Title: Zymomonas mobilis ZMO0122 (Uncharacterized protein)

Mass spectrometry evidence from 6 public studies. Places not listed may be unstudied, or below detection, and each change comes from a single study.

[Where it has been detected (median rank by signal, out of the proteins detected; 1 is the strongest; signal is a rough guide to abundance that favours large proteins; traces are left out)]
- cultured cells [rank 820 of 1600 (5 studies, 490 to 1000)]

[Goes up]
- aerobic vs anaerobic growth, rich medium, growth phase, in Zymomonas mobilis ZM4 cells grown in rich medium with glucose: 3.1x (n=3)
- aerobic vs anaerobic growth, rich medium, stationary phase, in Zymomonas mobilis ZM4 cells grown in rich medium with glucose: 2x (n=3)
- ammonium-limited shift to N2 fixation (2 h) vs ammonium-replete control at 2 h, in anaerobic minimal-medium cultures of Zymomonas mobilis ZM4 grown on glucose: 1.9x (n=2)
- 6 h vs first sample during ammonium-limited shift to N2 fixation, in anaerobic minimal-medium cultures of Zymomonas mobilis ZM4 grown on glucose: 5.1x (n=3)
- 100% hydrolysate vs minimal medium, in Zymomonas mobilis ZM4 cultures grown anaerobically: 2.8x (n=3)
- 0.1 M isobutanol vs untreated minimal medium, in Zymomonas mobilis ZM4 cultures grown anaerobically: 1.7x (n=4)
- 0.15 M isobutanol vs untreated minimal medium, in Zymomonas mobilis ZM4 cultures grown anaerobically: 2.4x (n=4)